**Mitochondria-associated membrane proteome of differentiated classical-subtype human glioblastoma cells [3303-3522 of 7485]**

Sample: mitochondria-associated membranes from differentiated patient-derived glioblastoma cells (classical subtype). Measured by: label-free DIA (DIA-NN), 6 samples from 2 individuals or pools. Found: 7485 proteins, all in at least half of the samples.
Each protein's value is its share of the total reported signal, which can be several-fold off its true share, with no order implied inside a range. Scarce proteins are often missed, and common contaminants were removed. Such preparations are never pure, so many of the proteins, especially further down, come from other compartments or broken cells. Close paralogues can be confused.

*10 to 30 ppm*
gene,protein
AAK1,AP2-associated protein kinase 1
ABHD6,Monoacylglycerol lipase ABHD6
ACBD3,Golgi resident protein GCP60
ACP6,Lysophosphatidic acid phosphatase type 6
ADAM12,Disintegrin and metalloproteinase domain-containing protein 12
ADCY6,Adenylate cyclase type 6
AKAP1,"A-kinase anchor protein 1, mitochondrial"
AKR7A2,Aflatoxin B1 aldehyde reductase member 2
ALG3,"Dol-P-Man:Man(5)GlcNAc(2)-PP-Dol alpha-1,3-mannosyltransferase"
ANKFY1,Rabankyrin-5
AP5Z1,AP-5 complex subunit zeta-1
ARHGAP17,Rho GTPase-activating protein 17
ATF6B,Cyclic AMP-dependent transcription factor ATF-6 beta
ATG9A,Autophagy-related protein 9A
ATRN,Attractin
AUH,"Methylglutaconyl-CoA hydratase, mitochondrial"
BAZ2A,Bromodomain adjacent to zinc finger domain protein 2A
BOP1,Ribosome biogenesis protein BOP1
C1QTNF6,Complement C1q tumor necrosis factor-related protein 6
C8orf82,UPF0598 protein C8orf82
CAPNS1,Calpain small subunit 1
CASKIN2,Caskin-2
CDCA8,Borealin
CDK5,Cyclin-dependent kinase 5
CDK5RAP1,Mitochondrial tRNA methylthiotransferase CDK5RAP1
CGN,Cingulin
CGNL1,Cingulin-like protein 1
CHD8,Chromodomain-helicase-DNA-binding protein 8
CHPF,Chondroitin sulfate synthase 2
CLCN3,H(+)/Cl(-) exchange transporter 3
CLSTN1,Calsyntenin-1
CNOT3,CCR4-NOT transcription complex subunit 3
COPE,Coatomer subunit epsilon
COQ9,"Ubiquinone biosynthesis protein COQ9, mitochondrial"
COX6B1,Cytochrome c oxidase subunit 6B1
CSNK2A2,Casein kinase II subunit alpha'
CTDNEP1,CTD nuclear envelope phosphatase 1
CTPS1,CTP synthase 1
CYP2U1,Cytochrome P450 2U1
DAB2,Disabled homolog 2
DDR1,Epithelial discoidin domain-containing receptor 1
DDX52,Probable ATP-dependent RNA helicase DDX52
DGKA,Diacylglycerol kinase alpha
DIP2C,Disco-interacting protein 2 homolog C
DIPK2A,Divergent protein kinase domain 2A
DOCK5,Dedicator of cytokinesis protein 5
DTNB,Dystrobrevin beta
DTX3L,E3 ubiquitin-protein ligase DTX3L
DUT,"Deoxyuridine 5'-triphosphate nucleotidohydrolase, mitochondrial"
DYNLL2,"Dynein light chain 2, cytoplasmic"
ECSIT,"Evolutionarily conserved signaling intermediate in Toll pathway, mitochondrial"
EEPD1,Endonuclease/exonuclease/phosphatase family domain-containing protein 1
EFCAB14,EF-hand calcium-binding domain-containing protein 14
EMC9,ER membrane protein complex subunit 9
EML1,Echinoderm microtubule-associated protein-like 1
EPDR1,Mammalian ependymin-related protein 1
ERCC2,General transcription and DNA repair factor IIH helicase subunit XPD
FAM91A1,Protein FAM91A1
FARP2,"FERM, ARHGEF and pleckstrin domain-containing protein 2"
FHL1,Four and a half LIM domains protein 1
FHOD1,FH1/FH2 domain-containing protein 1
FIP1L1,Pre-mRNA 3'-end-processing factor FIP1
FKBP7,Peptidyl-prolyl cis-trans isomerase FKBP7
FMC1,Protein FMC1 homolog
FMR1,Fragile X messenger ribonucleoprotein 1
FREM1,FRAS1-related extracellular matrix protein 1
FRG1,Protein FRG1
FRMD8,FERM domain-containing protein 8
FUT11,GDP-fucose protein O-fucosyltransferase 4
FYN,Tyrosine-protein kinase Fyn
GAA,Lysosomal alpha-glucosidase
GALNT4,Polypeptide N-acetylgalactosaminyltransferase 4
GATC,"Glutamyl-tRNA(Gln) amidotransferase subunit C, mitochondrial"
GCAT,"2-amino-3-ketobutyrate coenzyme A ligase, mitochondrial"
GDE1,Glycerophosphodiester phosphodiesterase 1
GIT2,ARF GTPase-activating protein GIT2
GLRX3,Glutaredoxin-3
GPS1,COP9 signalosome complex subunit 1
GSK3B,Glycogen synthase kinase-3 beta
GSR,"Glutathione reductase, mitochondrial"
GTF2H4,General transcription factor IIH subunit 4
GYS1,"Glycogen [starch] synthase, muscle"
HAUS6,HAUS augmin-like complex subunit 6
HMGCR,3-hydroxy-3-methylglutaryl-coenzyme A reductase
HOMER3,Homer protein homolog 3
IBA57,"Iron-sulfur cluster assembly factor IBA57, mitochondrial"
IGFBP3,Insulin-like growth factor-binding protein 3
IMP4,U3 small nucleolar ribonucleoprotein protein IMP4
INPP5A,Inositol polyphosphate-5-phosphatase A
INTS13,Integrator complex subunit 13
IPO9,Importin-9
JUN,Transcription factor Jun
KDM1B,Lysine-specific histone demethylase 2
KLC1,Kinesin light chain 1
KRI1,Protein KRI1 homolog
LGALS8,Galectin-8
LIN7A,Protein lin-7 homolog A
LMBRD2,G-protein coupled receptor-associated protein LMBRD2
LRBA,Lipopolysaccharide-responsive and beige-like anchor protein
LRP6,Low-density lipoprotein receptor-related protein 6
MARK3,MAP/microtubule affinity-regulating kinase 3
MCM3AP,Germinal-center associated nuclear protein
METAP2,Methionine aminopeptidase 2
MGME1,Mitochondrial genome maintenance exonuclease 1
MIGA1,Mitoguardin 1
MMAA,"Methylmalonic aciduria type A protein, mitochondrial"
MOV10,Helicase MOV-10
MPDZ,Multiple PDZ domain protein
MRPL20,Large ribosomal subunit protein bL20m
MRPL48,Large ribosomal subunit protein mL48
MRPL57,Large ribosomal subunit protein mL63
MSRA,Mitochondrial peptide methionine sulfoxide reductase
NAA25,"N-alpha-acetyltransferase 25, NatB auxiliary subunit"
NF1,Neurofibromin
NGRN,Neugrin
NINJ1,Ninjurin-1
NIPA1,Magnesium transporter NIPA1
NOA1,Nitric oxide-associated protein 1
NOC4L,Nucleolar complex protein 4 homolog
NRCAM,Neuronal cell adhesion molecule
NSA2,Ribosome biogenesis protein NSA2 homolog
NSMCE3,Non-structural maintenance of chromosomes element 3 homolog
NTPCR,Cancer-related nucleoside-triphosphatase
OSBPL9,Oxysterol-binding protein-related protein 9
OTUB1,Ubiquitin thioesterase OTUB1
PARD3,Partitioning defective 3 homolog
PARL,"Presenilin-associated rhomboid-like protein, mitochondrial"
PARP4,Protein mono-ADP-ribosyltransferase PARP4
PDK3,"[Pyruvate dehydrogenase (acetyl-transferring)] kinase isozyme 3, mitochondrial"
PDXK,Pyridoxal kinase
PGM2L1,"Glucose 1,6-bisphosphate synthase"
PKD2,Polycystin-2
PKP4,Plakophilin-4
PLD1,Phospholipase D1
PLK1,Serine/threonine-protein kinase PLK1
PLSCR1,Phospholipid scramblase 1
PMVK,Phosphomevalonate kinase
POGLUT2,Protein O-glucosyltransferase 2
POGZ,Pogo transposable element with ZNF domain
POLDIP3,Polymerase delta-interacting protein 3
POLG,DNA polymerase subunit gamma-1
POU3F2,"POU domain, class 3, transcription factor 2"
PQBP1,Polyglutamine-binding protein 1
PRORP,Mitochondrial ribonuclease P catalytic subunit
PRPF4,U4/U6 small nuclear ribonucleoprotein Prp4
PRRC1,Protein PRRC1
PSMD8,26S proteasome non-ATPase regulatory subunit 8
PSME1,Proteasome activator complex subunit 1
RAB3D,Ras-related protein Rab-3D
RAVER1,Ribonucleoprotein PTB-binding 1
RECK,Reversion-inducing cysteine-rich protein with Kazal motifs
REEP4,Receptor expression-enhancing protein 4
RFLNB,Refilin-B
RHBDF2,Inactive rhomboid protein 2
RHOB,Rho-related GTP-binding protein RhoB
RNF40,E3 ubiquitin-protein ligase BRE1B
RPA3,Replication protein A 14 kDa subunit
RPS21,Small ribosomal subunit protein eS21
SART3,"Spliceosome associated factor 3, U4/U6 recycling protein"
SEC11C,Signal peptidase complex catalytic subunit SEC11C
SEC23IP,SEC23-interacting protein
SERPINE2,Glia-derived nexin
SLC25A17,Peroxisomal membrane protein PMP34
SLC5A6,Sodium-dependent multivitamin transporter
SLC7A6,Y+L amino acid transporter 2
SLC9A6,Sodium/hydrogen exchanger 6
SMPD2,Sphingomyelin phosphodiesterase 2
SNRNP70,U1 small nuclear ribonucleoprotein 70 kDa
SNX1,Sorting nexin-1
SNX14,Sorting nexin-14
SNX27,Sorting nexin-27
SORCS2,VPS10 domain-containing receptor SorCS2
SPNS1,Protein spinster homolog 1
SRRM2,Serine/arginine repetitive matrix protein 2
SRRT,Serrate RNA effector molecule homolog
ST13,Hsc70-interacting protein
STIM2,Stromal interaction molecule 2
STK3,Serine/threonine-protein kinase 3
STUB1,E3 ubiquitin-protein ligase CHIP
STX18,Syntaxin-18
SUPT5H,Transcription elongation factor SPT5
SWAP70,Switch-associated protein 70
SYNJ1,Synaptojanin-1
TAF1,Transcription initiation factor TFIID subunit 1
TAF5,Transcription initiation factor TFIID subunit 5
TAOK2,Serine/threonine-protein kinase TAO2
TERF2,Telomeric repeat-binding factor 2
TIMM13,Mitochondrial import inner membrane translocase subunit Tim13
TMEM147,BOS complex subunit TMEM147
TMEM9,Proton-transporting V-type ATPase complex assembly regulator TMEM9
TNPO3,Transportin-3
TOP1MT,"DNA topoisomerase I, mitochondrial"
TOP3A,DNA topoisomerase 3-alpha
TOR2A,Torsin-2A
TP53BP2,Apoptosis-stimulating of p53 protein 2
TPM2,Tropomyosin beta chain
TPT1,Translationally-controlled tumor protein
TRA2A,Transformer-2 protein homolog alpha
TRAPPC9,Trafficking protein particle complex subunit 9
TREX1,Three-prime repair exonuclease 1
TRIM26,Tripartite motif-containing protein 26
TRIP11,Thyroid receptor-interacting protein 11
TRIP6,Thyroid receptor-interacting protein 6
TRPM4,Transient receptor potential cation channel subfamily M member 4
TSN,Translin
TSPAN4,Tetraspanin-4
TTC1,Tetratricopeptide repeat protein 1
TXNRD1,"Thioredoxin reductase 1, cytoplasmic"
UBE2V1,Ubiquitin-conjugating enzyme E2 variant 1
USP14,Ubiquitin carboxyl-terminal hydrolase 14
USP33,Ubiquitin carboxyl-terminal hydrolase 33
VPS26B,Vacuolar protein sorting-associated protein 26B
VPS51,Vacuolar protein sorting-associated protein 51 homolog
WAPL,Wings apart-like protein homolog
WDR12,Ribosome biogenesis protein WDR12
WDR33,pre-mRNA 3' end processing protein WDR33
WLS,Protein wntless homolog
ZFX,Zinc finger X-chromosomal protein
ZMYND11,Zinc finger MYND domain-containing protein 11
ZNF143,Zinc finger protein 143